ly97.3 Cocaine-and amphetamine-regulated transcript protein-like 1, Danio rerio [A0A2R8RTX1]

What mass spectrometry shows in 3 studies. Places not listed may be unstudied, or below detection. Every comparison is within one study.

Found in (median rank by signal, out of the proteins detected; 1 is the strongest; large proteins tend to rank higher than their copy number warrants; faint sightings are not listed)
* embryo  no. 1100 of 3800 (1 study)
* gastrointestinal tract  no. 950 of 1700 (1 study)
* liver  no. 3500 of 5200 (1 study)